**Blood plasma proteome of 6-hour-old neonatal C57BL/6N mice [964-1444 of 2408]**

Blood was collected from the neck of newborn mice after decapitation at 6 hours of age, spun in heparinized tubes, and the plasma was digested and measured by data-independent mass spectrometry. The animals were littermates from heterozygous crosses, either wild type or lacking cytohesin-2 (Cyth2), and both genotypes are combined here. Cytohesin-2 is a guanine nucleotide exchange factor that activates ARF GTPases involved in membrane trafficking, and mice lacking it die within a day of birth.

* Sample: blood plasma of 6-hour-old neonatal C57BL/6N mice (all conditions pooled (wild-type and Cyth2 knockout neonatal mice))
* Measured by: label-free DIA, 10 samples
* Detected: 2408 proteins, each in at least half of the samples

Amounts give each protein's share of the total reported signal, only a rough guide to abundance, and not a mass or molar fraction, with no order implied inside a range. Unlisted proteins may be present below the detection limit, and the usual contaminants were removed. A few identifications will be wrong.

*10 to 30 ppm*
{"Symbol": "A2ml1", "Protein id": "Q3UU35"}
{"Symbol": "Aacs", "Protein id": "Q9D2R0"}
{"Symbol": "Abce1", "Protein id": "P61222"}
{"Symbol": "Acat2", "Protein id": "Q8CAY6"}
{"Symbol": "Acy1", "Protein id": "Q99JW2"}
{"Symbol": "Acyp1", "Protein id": "P56376"}
{"Symbol": "Adamts2", "Protein id": "Q8C9W3"}
{"Symbol": "Adgrg6", "Protein id": "Q6F3F9"}
{"Symbol": "Adgrl4", "Protein id": "Q923X1"}
{"Symbol": "Akr1e2", "Protein id": "Q9DCT1"}
{"Symbol": "Aldh16a1", "Protein id": "Q571I9"}
{"Symbol": "Aldh1a2", "Protein id": "Q62148"}
{"Symbol": "Aldh7a1", "Protein id": "Q9DBF1"}
{"Symbol": "Aldh9a1", "Protein id": "Q9JLJ2"}
{"Symbol": "Aldob", "Protein id": "Q91Y97"}
{"Symbol": "Amh", "Protein id": "P27106"}
{"Symbol": "Ampd1", "Protein id": "Q3V1D3"}
{"Symbol": "Angptl1", "Protein id": "Q640P2"}
{"Symbol": "Anp32e", "Protein id": "P97822"}
{"Symbol": "Anxa1", "Protein id": "P10107"}
{"Symbol": "Ap2m1", "Protein id": "P84091"}
{"Symbol": "Api5", "Protein id": "O35841"}
{"Symbol": "Apip", "Protein id": "Q9WVQ5"}
{"Symbol": "Arf3/Arf1", "Protein id": "P61205"}
{"Symbol": "Arf5", "Protein id": "P84084"}
{"Symbol": "Arhgap17", "Protein id": "Q3UIA2"}
{"Symbol": "Arpc1a", "Protein id": "Q9R0Q6"}
{"Symbol": "Arpp19", "Protein id": "P56212"}
{"Symbol": "Asah2", "Protein id": "Q9JHE3"}
{"Symbol": "Atf6", "Protein id": "F6VAN0"}
{"Symbol": "Atp6v1a", "Protein id": "P50516"}
{"Symbol": "Atp6v1b2", "Protein id": "P62814"}
{"Symbol": "Atxn10", "Protein id": "P28658"}
{"Symbol": "Axl", "Protein id": "Q00993"}
{"Symbol": "B3GNT2", "Protein id": "Q9Z222"}
{"Symbol": "B4gat1", "Protein id": "Q8BWP8"}
{"Symbol": "Bag2", "Protein id": "Q91YN9"}
{"Symbol": "Bag3", "Protein id": "Q9JLV1"}
{"Symbol": "Bcam", "Protein id": "Q9R069"}
{"Symbol": "Bhmt", "Protein id": "O35490"}
{"Symbol": "Bola2", "Protein id": "Q8BGS2"}
{"Symbol": "Bpnt2", "Protein id": "Q80V26"}
{"Symbol": "Brox", "Protein id": "Q8K2Q7"}
{"Symbol": "C9", "Protein id": "P06683"}
{"Symbol": "Cab39", "Protein id": "Q06138"}
{"Symbol": "Cacybp", "Protein id": "Q9CXW3"}
{"Symbol": "Cad", "Protein id": "B2RQC6"}
{"Symbol": "Cadm4", "Protein id": "Q8R464"}
{"Symbol": "Calb1", "Protein id": "P12658"}
{"Symbol": "Calu", "Protein id": "O35887"}
{"Symbol": "Camp", "Protein id": "P51437"}
{"Symbol": "Cand2", "Protein id": "Q6ZQ73"}
{"Symbol": "Cap2", "Protein id": "Q9CYT6"}
{"Symbol": "Capn1", "Protein id": "O35350"}
{"Symbol": "Carhsp1", "Protein id": "Q9CR86"}
{"Symbol": "Casq2", "Protein id": "O09161"}
{"Symbol": "Cast", "Protein id": "P51125"}
{"Symbol": "Cdh3", "Protein id": "P10287"}
{"Symbol": "Cdh8", "Protein id": "P97291"}
{"Symbol": "Cdyl2", "Protein id": "Q9D5D8"}
{"Symbol": "Cela1", "Protein id": "Q91X79"}
{"Symbol": "Cgref1", "Protein id": "Q8R1U2"}
{"Symbol": "Chgb", "Protein id": "P16014"}
{"Symbol": "Chst15", "Protein id": "Q91XQ5"}
{"Symbol": "Clca3a1", "Protein id": "Q9QX15"}
{"Symbol": "Clec4f", "Protein id": "P70194"}
{"Symbol": "Cntn1", "Protein id": "P12960"}
{"Symbol": "Col27a1", "Protein id": "Q5QNQ9"}
{"Symbol": "Copa", "Protein id": "Q8CIE6"}
{"Symbol": "Cops5", "Protein id": "O35864"}
{"Symbol": "Cpe", "Protein id": "Q00493"}
{"Symbol": "Crip2", "Protein id": "Q9DCT8"}
{"Symbol": "Crk", "Protein id": "Q64010"}
{"Symbol": "Crkl", "Protein id": "P47941"}
{"Symbol": "Crym", "Protein id": "O54983"}
{"Symbol": "Cs", "Protein id": "Q9CZU6"}
{"Symbol": "Csk", "Protein id": "P41241"}
{"Symbol": "Csnk2a2", "Protein id": "O54833"}
{"Symbol": "Csrp1", "Protein id": "P97315"}
{"Symbol": "Ctsh", "Protein id": "P49935"}
{"Symbol": "Dab2", "Protein id": "P98078"}
{"Symbol": "Dbn1", "Protein id": "Q9QXS6"}
{"Symbol": "Dclk1", "Protein id": "Q9JLM8"}
{"Symbol": "Dcps", "Protein id": "Q9DAR7"}
{"Symbol": "Dctn1", "Protein id": "O08788"}
{"Symbol": "Ddah1", "Protein id": "Q9CWS0"}
{"Symbol": "Ddah2", "Protein id": "Q99LD8"}
{"Symbol": "Ddb1", "Protein id": "Q3U1J4"}
{"Symbol": "Ddx1", "Protein id": "Q91VR5"}
{"Symbol": "Ddx39b", "Protein id": "Q9Z1N5"}
{"Symbol": "Ddx3y/Ddx3x", "Protein id": "Q62095"}
{"Symbol": "Dhfr", "Protein id": "P00375"}
{"Symbol": "Dlk1", "Protein id": "Q09163"}
{"Symbol": "Dmp1", "Protein id": "O55188"}
{"Symbol": "Dnaja2", "Protein id": "Q9QYJ0"}
{"Symbol": "Dpt", "Protein id": "Q9QZZ6"}
{"Symbol": "Dsc2", "Protein id": "P55292"}
{"Symbol": "Dync1h1", "Protein id": "Q9JHU4"}
{"Symbol": "Eef1a2", "Protein id": "P62631"}
{"Symbol": "Efna1", "Protein id": "P52793"}
{"Symbol": "Efnb2", "Protein id": "P52800"}
{"Symbol": "Ehbp1l1", "Protein id": "Q99MS7"}
{"Symbol": "Eif1ax", "Protein id": "Q8BMJ3"}
{"Symbol": "Eif2s1", "Protein id": "Q6ZWX6"}
{"Symbol": "Eif2s3x", "Protein id": "Q9Z0N1"}
{"Symbol": "Eif3a", "Protein id": "P23116"}
{"Symbol": "Eif3b", "Protein id": "Q8JZQ9"}
{"Symbol": "Eif3c", "Protein id": "Q8R1B4"}
{"Symbol": "Eif3d", "Protein id": "O70194"}
{"Symbol": "Eif3f", "Protein id": "Q9DCH4"}
{"Symbol": "Eif3i", "Protein id": "Q9QZD9"}
{"Symbol": "Eif3j1", "Protein id": "Q3UGC7"}
{"Symbol": "Eif3k", "Protein id": "Q9DBZ5"}
{"Symbol": "Eif4e", "Protein id": "P63073"}
{"Symbol": "Eif6", "Protein id": "O55135"}
{"Symbol": "Eloc", "Protein id": "P83940"}
{"Symbol": "Enoph1", "Protein id": "Q8BGB7"}
{"Symbol": "Epb41", "Protein id": "P48193"}
{"Symbol": "Eprs1", "Protein id": "Q8CGC7"}
{"Symbol": "Eps15", "Protein id": "P42567"}
{"Symbol": "Ezr", "Protein id": "P26040"}
{"Symbol": "F9", "Protein id": "P16294"}
{"Symbol": "Fat4", "Protein id": "Q2PZL6"}
{"Symbol": "Fbp1", "Protein id": "Q9QXD6"}
{"Symbol": "Fermt2", "Protein id": "Q8CIB5"}
{"Symbol": "Fermt3", "Protein id": "Q8K1B8"}
{"Symbol": "Fkbp2", "Protein id": "P45878"}
{"Symbol": "Fkbp9", "Protein id": "Q9Z247"}
{"Symbol": "Fn3krp", "Protein id": "Q8K274"}
{"Symbol": "Fubp1", "Protein id": "Q91WJ8"}
{"Symbol": "Fuca1", "Protein id": "Q99LJ1"}
{"Symbol": "Gclc", "Protein id": "P97494"}
{"Symbol": "Gcn1", "Protein id": "E9PVA8"}
{"Symbol": "Get3", "Protein id": "O54984"}
{"Symbol": "Gfpt1", "Protein id": "P47856"}
{"Symbol": "Gfus", "Protein id": "P23591"}
{"Symbol": "Glrx", "Protein id": "Q9QUH0"}
{"Symbol": "Glul", "Protein id": "P15105"}
{"Symbol": "Gmfb", "Protein id": "Q9CQI3"}
{"Symbol": "Gmppb", "Protein id": "Q8BTZ7"}
{"Symbol": "Gmps", "Protein id": "Q3THK7"}
{"Symbol": "Gna13", "Protein id": "P27601"}
{"Symbol": "Gnptg", "Protein id": "Q6S5C2"}
{"Symbol": "Golm1", "Protein id": "Q91XA2"}
{"Symbol": "Gps1", "Protein id": "Q99LD4"}
{"Symbol": "Gspt1", "Protein id": "Q8R050"}
{"Symbol": "Gsr", "Protein id": "P47791"}
{"Symbol": "Gstm2", "Protein id": "P15626"}
{"Symbol": "Guca2b", "Protein id": "O09051"}
{"Symbol": "Hadh", "Protein id": "Q61425"}
{"Symbol": "Hdgf", "Protein id": "P51859"}
{"Symbol": "Hdhd2", "Protein id": "Q3UGR5"}
{"Symbol": "Heatr3", "Protein id": "Q8BQM4"}
{"Symbol": "Hebp1", "Protein id": "Q9R257"}
{"Symbol": "Hexb", "Protein id": "P20060"}
{"Symbol": "Hnrnpa3", "Protein id": "Q8BG05"}
{"Symbol": "Hnrnpdl", "Protein id": "Q9Z130"}
{"Symbol": "Hnrnpf", "Protein id": "Q9Z2X1"}
{"Symbol": "Hnrnph1", "Protein id": "O35737"}
{"Symbol": "Hspb2", "Protein id": "Q99PR8"}
{"Symbol": "Hspb6", "Protein id": "Q5EBG6"}
{"Symbol": "Iars1", "Protein id": "Q8BU30"}
{"Symbol": "Ide", "Protein id": "Q9JHR7"}
{"Symbol": "Idh2", "Protein id": "P54071"}
{"Symbol": "Idi1", "Protein id": "P58044"}
{"Symbol": "Igsf1", "Protein id": "Q7TQA1"}
{"Symbol": "Il2rg", "Protein id": "P34902"}
{"Symbol": "Ipo4", "Protein id": "Q8VI75"}
{"Symbol": "Iqgap1", "Protein id": "Q9JKF1"}
{"Symbol": "Itgb1bp2", "Protein id": "Q9R000"}
{"Symbol": "Itpa", "Protein id": "Q9D892"}
{"Symbol": "Jup", "Protein id": "Q02257"}
{"Symbol": "Khsrp", "Protein id": "Q3U0V1"}
{"Symbol": "Kif5b", "Protein id": "Q61768"}
{"Symbol": "Klhl41", "Protein id": "A2AUC9"}
{"Symbol": "L1cam", "Protein id": "P11627"}
{"Symbol": "Lasp1", "Protein id": "Q61792"}
{"Symbol": "Lcn2", "Protein id": "P11672"}
{"Symbol": "Lsm3", "Protein id": "P62311"}
{"Symbol": "Ly86", "Protein id": "O88188"}
{"Symbol": "Lzic", "Protein id": "Q8K3C3"}
{"Symbol": "Man2a2", "Protein id": "Q8BRK9"}
{"Symbol": "Map1b", "Protein id": "P14873"}
{"Symbol": "Mapk14", "Protein id": "P47811"}
{"Symbol": "Mapre1", "Protein id": "Q61166"}
{"Symbol": "Mapt", "Protein id": "P10637"}
{"Symbol": "Mat2a", "Protein id": "Q3THS6"}
{"Symbol": "Matn1", "Protein id": "P51942"}
{"Symbol": "Memo1", "Protein id": "Q91VH6"}
{"Symbol": "Met", "Protein id": "P16056"}
{"Symbol": "Mgat5", "Protein id": "Q8R4G6"}
{"Symbol": "Mgp", "Protein id": "P19788"}
{"Symbol": "Mmp14", "Protein id": "P53690"}
{"Symbol": "Mmp19", "Protein id": "Q9JHI0"}
{"Symbol": "Mpp1", "Protein id": "P70290"}
{"Symbol": "Mtap", "Protein id": "Q9CQ65"}
{"Symbol": "Mustn1", "Protein id": "Q99JI1"}
{"Symbol": "Myg1", "Protein id": "Q9JK81"}
{"Symbol": "Myh10", "Protein id": "Q61879"}
{"Symbol": "Myh3", "Protein id": "P13541"}
{"Symbol": "Myl12b", "Protein id": "Q3THE2"}
{"Symbol": "Myl4", "Protein id": "P09541"}
{"Symbol": "Nampt", "Protein id": "Q99KQ4"}
{"Symbol": "Nars1", "Protein id": "Q8BP47"}
{"Symbol": "Nasp", "Protein id": "Q99MD9"}
{"Symbol": "Nes", "Protein id": "Q6P5H2"}
{"Symbol": "Nit2", "Protein id": "Q9JHW2"}
{"Symbol": "Nmral1", "Protein id": "Q8K2T1"}
{"Symbol": "Notch3", "Protein id": "Q61982"}
{"Symbol": "Npm1", "Protein id": "Q61937"}
{"Symbol": "Nppa", "Protein id": "P05125"}
{"Symbol": "Nrdc", "Protein id": "Q8BHG1"}
{"Symbol": "Nrp1", "Protein id": "P97333"}
{"Symbol": "Nt5c3a", "Protein id": "Q9D020"}
{"Symbol": "Nucb1", "Protein id": "Q02819"}
{"Symbol": "Nudc", "Protein id": "O35685"}
{"Symbol": "Nudt5", "Protein id": "Q9JKX6"}
{"Symbol": "Olfml2a", "Protein id": "Q8BHP7"}
{"Symbol": "Olfml3", "Protein id": "Q8BK62"}
{"Symbol": "Omd", "Protein id": "O35103"}
{"Symbol": "Osmr", "Protein id": "O70458"}
{"Symbol": "Oxsr1", "Protein id": "Q6P9R2"}
{"Symbol": "P01787", "Protein id": "P01787"}
{"Symbol": "P4ha2", "Protein id": "Q60716"}
{"Symbol": "Pak2", "Protein id": "Q8CIN4"}
{"Symbol": "Papln", "Protein id": "Q9EPX2"}
{"Symbol": "Pcdh18", "Protein id": "Q8VHR0"}
{"Symbol": "Pcyox1l", "Protein id": "Q8C7K6"}
{"Symbol": "Pdcd5", "Protein id": "P56812"}
{"Symbol": "Pdcd6", "Protein id": "P12815"}
{"Symbol": "Pdia4", "Protein id": "P08003"}
{"Symbol": "Pdlim1", "Protein id": "O70400"}
{"Symbol": "Pdlim3", "Protein id": "O70209"}
{"Symbol": "Pdxk", "Protein id": "Q8K183"}
{"Symbol": "Pepd", "Protein id": "Q11136"}
{"Symbol": "Pfdn2", "Protein id": "O70591"}
{"Symbol": "Pfdn6", "Protein id": "Q03958"}
{"Symbol": "Pfkl", "Protein id": "P12382"}
{"Symbol": "Pla1a", "Protein id": "Q8VI78"}
{"Symbol": "Plin3", "Protein id": "Q9DBG5"}
{"Symbol": "Pls3", "Protein id": "Q99K51"}
{"Symbol": "Pmel", "Protein id": "Q60696"}
{"Symbol": "Ppp2r2a", "Protein id": "Q6P1F6"}
{"Symbol": "Prap1", "Protein id": "Q80XD8"}
{"Symbol": "Prepl", "Protein id": "Q8C167"}
{"Symbol": "Prkcsh", "Protein id": "O08795"}
{"Symbol": "Prrc1", "Protein id": "Q3UPH1"}
{"Symbol": "Prss35", "Protein id": "Q8C0F9"}
{"Symbol": "Psmc2", "Protein id": "P46471"}
{"Symbol": "Psmc4", "Protein id": "P54775"}
{"Symbol": "Psmc5", "Protein id": "P62196"}
{"Symbol": "Psmd1", "Protein id": "Q3TXS7"}
{"Symbol": "Psmd13", "Protein id": "Q9WVJ2"}
{"Symbol": "Psmd14", "Protein id": "O35593"}
{"Symbol": "Psmd3", "Protein id": "P14685"}
{"Symbol": "Psmd4", "Protein id": "O35226"}
{"Symbol": "Psmd5", "Protein id": "Q8BJY1"}
{"Symbol": "Psmd9", "Protein id": "Q9CR00"}
{"Symbol": "Ptgr2", "Protein id": "Q8VDQ1"}
{"Symbol": "Ptpn11", "Protein id": "P35235"}
{"Symbol": "Ptprd", "Protein id": "Q64487"}
{"Symbol": "Ptprs", "Protein id": "B0V2N1"}
{"Symbol": "Pts", "Protein id": "Q9R1Z7"}
{"Symbol": "Ptx3", "Protein id": "P48759"}
{"Symbol": "Pycard", "Protein id": "Q9EPB4"}
{"Symbol": "Qpct", "Protein id": "Q9CYK2"}
{"Symbol": "Rab18", "Protein id": "P35293"}
{"Symbol": "Rab1b", "Protein id": "Q9D1G1"}
{"Symbol": "Rab2a", "Protein id": "P53994"}
{"Symbol": "Rad23a", "Protein id": "P54726"}
{"Symbol": "Rbbp9", "Protein id": "O88851"}
{"Symbol": "Rbm3", "Protein id": "O89086"}
{"Symbol": "Robo1", "Protein id": "O89026"}
{"Symbol": "Rpl10", "Protein id": "Q6ZWV3"}
{"Symbol": "Rpl13a", "Protein id": "P19253"}
{"Symbol": "Rpl23", "Protein id": "P62830"}
{"Symbol": "Rpl24", "Protein id": "Q8BP67"}
{"Symbol": "Rpl29", "Protein id": "P47915"}
{"Symbol": "Rpl30", "Protein id": "P62889"}
{"Symbol": "Rpl35", "Protein id": "Q6ZWV7"}
{"Symbol": "Rpl35a", "Protein id": "O55142"}
{"Symbol": "Rpl36a", "Protein id": "P83882"}
{"Symbol": "Rpl8", "Protein id": "P62918"}
{"Symbol": "Rps11", "Protein id": "P62281"}
{"Symbol": "Rps15", "Protein id": "P62843"}
{"Symbol": "Rps21", "Protein id": "Q9CQR2"}
{"Symbol": "Rps6ka3", "Protein id": "P18654"}
{"Symbol": "Rrm1", "Protein id": "P07742"}
{"Symbol": "Rsu1", "Protein id": "Q01730"}
{"Symbol": "Ruvbl1", "Protein id": "P60122"}
{"Symbol": "Sae1", "Protein id": "Q9R1T2"}
{"Symbol": "Scg2", "Protein id": "Q03517"}
{"Symbol": "Sdk2", "Protein id": "Q6V4S5"}
{"Symbol": "Sell", "Protein id": "P18337"}
{"Symbol": "Sema3d", "Protein id": "Q8BH34"}
{"Symbol": "Sema6d", "Protein id": "Q76KF0"}
{"Symbol": "Serbp1", "Protein id": "Q9CY58"}
{"Symbol": "Serpina3c", "Protein id": "P29621"}
{"Symbol": "Serpinb6", "Protein id": "Q60854"}
{"Symbol": "Sez6l2", "Protein id": "Q4V9Z5"}
{"Symbol": "Sgta", "Protein id": "Q8BJU0"}
{"Symbol": "Sh3bgrl", "Protein id": "Q9JJU8"}
{"Symbol": "Slc38a10", "Protein id": "Q5I012"}
{"Symbol": "Slc39a10", "Protein id": "Q6P5F6"}
{"Symbol": "Slc3a2", "Protein id": "P10852"}
{"Symbol": "Snap23", "Protein id": "O09044"}
{"Symbol": "Snx12", "Protein id": "O70493"}
{"Symbol": "Snx2", "Protein id": "Q9CWK8"}
{"Symbol": "Snx3", "Protein id": "O70492"}
{"Symbol": "Spint1", "Protein id": "Q9R097"}
{"Symbol": "Spr", "Protein id": "Q64105"}
{"Symbol": "Sptan1", "Protein id": "P16546"}
{"Symbol": "Sptbn1", "Protein id": "Q62261"}
{"Symbol": "Srsf3", "Protein id": "P84104"}
{"Symbol": "Srsf7", "Protein id": "Q8BL97"}
{"Symbol": "Stab1", "Protein id": "Q8R4Y4"}
{"Symbol": "Stfa2", "Protein id": "P35174"}
{"Symbol": "Strap", "Protein id": "Q9Z1Z2"}
{"Symbol": "Tagln", "Protein id": "P37804"}
{"Symbol": "Tars1", "Protein id": "Q9D0R2"}
{"Symbol": "Tbcb", "Protein id": "Q9D1E6"}
{"Symbol": "Thbs3", "Protein id": "Q05895"}
{"Symbol": "Tiprl", "Protein id": "Q8BH58"}
{"Symbol": "Tnfrsf21", "Protein id": "Q9EPU5"}
{"Symbol": "Tpd52l2", "Protein id": "Q9CYZ2"}
{"Symbol": "Tpp2", "Protein id": "Q64514"}
{"Symbol": "Trim28", "Protein id": "Q62318"}
{"Symbol": "Trim72", "Protein id": "Q1XH17"}
{"Symbol": "Trmt112", "Protein id": "Q9DCG9"}
{"Symbol": "Tsn", "Protein id": "Q62348"}
{"Symbol": "Ttll12", "Protein id": "Q3UDE2"}
{"Symbol": "Twf1", "Protein id": "Q91YR1"}
{"Symbol": "Txndc12", "Protein id": "Q9CQU0"}
{"Symbol": "U2af2", "Protein id": "P26369"}
{"Symbol": "Ube2m", "Protein id": "P61082"}
{"Symbol": "Ubfd1", "Protein id": "Q78JW9"}
{"Symbol": "Ubl4a", "Protein id": "P21126"}
{"Symbol": "Ugdh", "Protein id": "O70475"}
{"Symbol": "Uros", "Protein id": "P51163"}
{"Symbol": "Vbp1", "Protein id": "P61759"}
{"Symbol": "Vps29", "Protein id": "Q9QZ88"}
{"Symbol": "Vps35", "Protein id": "Q9EQH3"}
{"Symbol": "Vwce", "Protein id": "Q3U515"}
{"Symbol": "Xpo1", "Protein id": "Q6P5F9"}
{"Symbol": "Yars1", "Protein id": "Q91WQ3"}
{"Symbol": "Ybx1", "Protein id": "P62960"}
{"Symbol": "Ybx3", "Protein id": "Q9JKB3"}

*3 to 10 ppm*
{"Gene": "Aco2", "Accession": "Q99KI0"}
{"Gene": "Actn1", "Accession": "Q7TPR4"}
{"Gene": "Actr1a/Actr1b", "Accession": "P61164"}
{"Gene": "Adamts8", "Accession": "P57110"}
{"Gene": "Akr7a2", "Accession": "Q8CG76"}
{"Gene": "Aldh1l1", "Accession": "Q8R0Y6"}
{"Gene": "Antxr2", "Accession": "Q6DFX2"}
{"Gene": "Ap1b1", "Accession": "O35643"}
{"Gene": "Arap1", "Accession": "Q4LDD4"}
{"Gene": "Atg3", "Accession": "Q9CPX6"}
{"Gene": "Atp5f1b", "Accession": "P56480"}
{"Gene": "Atp6v1h", "Accession": "Q8BVE3"}
{"Gene": "B4galnt1", "Accession": "Q09200"}
{"Gene": "Cant1", "Accession": "Q8VCF1"}
{"Gene": "Cars1", "Accession": "Q9ER72"}
{"Gene": "Cd47", "Accession": "Q61735"}
{"Gene": "Cdc37", "Accession": "Q61081"}
{"Gene": "Cdkn1c", "Accession": "P49919"}
{"Gene": "Ciapin1", "Accession": "Q8WTY4"}
{"Gene": "Cmbl", "Accession": "Q8R1G2"}
{"Gene": "Cnpy2", "Accession": "Q9QXT0"}
{"Gene": "Cntn6", "Accession": "Q9JMB8"}
{"Gene": "Col4a2", "Accession": "P08122"}
{"Gene": "Copb2", "Accession": "O55029"}
{"Gene": "Cope", "Accession": "O89079"}
{"Gene": "Cops2", "Accession": "P61202"}
{"Gene": "Cops6", "Accession": "O88545"}
{"Gene": "Crabp1", "Accession": "P62965"}
{"Gene": "Crmp1", "Accession": "P97427"}
{"Gene": "Ctsc", "Accession": "P97821"}
{"Gene": "Dctn2", "Accession": "Q99KJ8"}
{"Gene": "Dld", "Accession": "O08749"}
{"Gene": "Dpysl5", "Accession": "Q9EQF6"}
{"Gene": "Dusp3", "Accession": "Q9D7X3"}
{"Gene": "Eif3e", "Accession": "P60229"}
{"Gene": "Eif3g", "Accession": "Q9Z1D1"}
{"Gene": "Eif4g1", "Accession": "Q6NZJ6"}
{"Gene": "Enpp5", "Accession": "Q9EQG7"}
{"Gene": "Etf1", "Accession": "Q8BWY3"}
{"Gene": "Fah", "Accession": "P35505"}
{"Gene": "Farsa", "Accession": "Q8C0C7"}
{"Gene": "Fmod", "Accession": "P50608"}
{"Gene": "Fuom", "Accession": "Q8R2K1"}
{"Gene": "Fus", "Accession": "P56959"}
{"Gene": "Galns", "Accession": "Q571E4"}
{"Gene": "Galnt7", "Accession": "Q80VA0"}
{"Gene": "Gap43", "Accession": "P06837"}
{"Gene": "Gas6", "Accession": "Q61592"}
{"Gene": "Gba1", "Accession": "P17439"}
{"Gene": "Gbe1", "Accession": "Q9D6Y9"}
{"Gene": "Gfm1", "Accession": "Q8K0D5"}
{"Gene": "Gpc1", "Accession": "Q9QZF2"}
{"Gene": "Gpd1l", "Accession": "Q3ULJ0"}
{"Gene": "Gpx4", "Accession": "O70325"}
{"Gene": "Gsta4", "Accession": "P24472"}
{"Gene": "H1-2", "Accession": "P15864"}
{"Gene": "Hdlbp", "Accession": "Q8VDJ3"}
{"Gene": "Hspa1b/Hspa1a", "Accession": "P17879"}
{"Gene": "Hspa4l", "Accession": "P48722"}
{"Gene": "Hspd1", "Accession": "P63038"}
{"Gene": "Icoslg", "Accession": "Q9JHJ8"}
{"Gene": "Igfbp6", "Accession": "P47880"}
{"Gene": "Impa2", "Accession": "Q91UZ5"}
{"Gene": "Inpp1", "Accession": "P49442"}
{"Gene": "Ipo7", "Accession": "Q9EPL8"}
{"Gene": "Kdr", "Accession": "P35918"}
{"Gene": "Kit", "Accession": "P05532"}
{"Gene": "Lancl1", "Accession": "O89112"}
{"Gene": "Lars1", "Accession": "Q8BMJ2"}
{"Gene": "Lfng", "Accession": "O09010"}
{"Gene": "Lrrn4", "Accession": "P59383"}
{"Gene": "Lsm8", "Accession": "Q6ZWM4"}
{"Gene": "Lypla1", "Accession": "P97823"}
{"Gene": "Lypla2", "Accession": "Q9WTL7"}
{"Gene": "Marcksl1", "Accession": "P28667"}
{"Gene": "Mat2b", "Accession": "Q99LB6"}
{"Gene": "Matr3", "Accession": "Q8K310"}
{"Gene": "Mia", "Accession": "Q61865"}
{"Gene": "Mydgf", "Accession": "Q9CPT4"}
{"Gene": "Napa", "Accession": "Q9DB05"}
{"Gene": "Nectin1", "Accession": "Q9JKF6"}
{"Gene": "Niban2", "Accession": "Q8R1F1"}
{"Gene": "Nsf", "Accession": "P46460"}
{"Gene": "Nxn", "Accession": "P97346"}
{"Gene": "Pbdc1", "Accession": "Q9D0B6"}
{"Gene": "Pck1", "Accession": "Q9Z2V4"}
{"Gene": "Pdgfa", "Accession": "P20033"}
{"Gene": "Pdgfrb", "Accession": "P05622"}
{"Gene": "Penk", "Accession": "P22005"}
{"Gene": "Pfas", "Accession": "Q5SUR0"}
{"Gene": "Pfdn5", "Accession": "Q9WU28"}
{"Gene": "Plvap", "Accession": "Q91VC4"}
{"Gene": "Pmm2", "Accession": "Q9Z2M7"}
{"Gene": "Prg4", "Accession": "Q9JM99"}
{"Gene": "Prkaca", "Accession": "P05132"}
{"Gene": "Prune1", "Accession": "Q8BIW1"}
{"Gene": "Psmd6", "Accession": "Q99JI4"}
{"Gene": "Psme3", "Accession": "P61290"}
{"Gene": "Ptbp1", "Accession": "P17225"}
{"Gene": "Ptgr1", "Accession": "Q91YR9"}
{"Gene": "Ptprk", "Accession": "P35822"}
{"Gene": "Rab6a", "Accession": "P35279"}
{"Gene": "Rbmxl1/Rbmx", "Accession": "Q91VM5"}
{"Gene": "Rcc2", "Accession": "Q8BK67"}
{"Gene": "Rcn1", "Accession": "Q05186"}
{"Gene": "Rnpep", "Accession": "Q8VCT3"}
{"Gene": "Rps17", "Accession": "P63276"}
{"Gene": "Rps5", "Accession": "P97461"}
{"Gene": "RTRAF", "Accession": "Q9CQE8"}
{"Gene": "Ruvbl2", "Accession": "Q9WTM5"}
{"Gene": "Scg5", "Accession": "P12961"}
{"Gene": "Sdf4", "Accession": "Q61112"}
{"Gene": "Sec23a", "Accession": "Q01405"}
{"Gene": "Septin11", "Accession": "Q8C1B7"}
{"Gene": "Septin9", "Accession": "Q80UG5"}
{"Gene": "Sh3bgr", "Accession": "Q9WUZ7"}
{"Gene": "Sh3gl1", "Accession": "Q62419"}
{"Gene": "Sh3glb1", "Accession": "Q9JK48"}
{"Gene": "Sms", "Accession": "P97355"}
{"Gene": "Snx5", "Accession": "Q9D8U8"}
{"Gene": "Spon1", "Accession": "Q8VCC9"}
{"Gene": "Sptb", "Accession": "P15508"}
{"Gene": "Srsf2", "Accession": "Q62093"}
{"Gene": "Sub1", "Accession": "P11031"}
{"Gene": "Sucla2", "Accession": "Q9Z2I9"}
{"Gene": "Swap70", "Accession": "Q6A028"}
{"Gene": "Tnpo1", "Accession": "Q8BFY9"}
{"Gene": "Uap1", "Accession": "Q91YN5"}
{"Gene": "Uap1l1", "Accession": "Q3TW96"}
{"Gene": "Uba2", "Accession": "Q9Z1F9"}
{"Gene": "Ube2h", "Accession": "P62257"}
{"Gene": "Ube3a", "Accession": "O08759"}
{"Gene": "Vps26a", "Accession": "P40336"}
{"Gene": "Ykt6", "Accession": "Q9CQW1"}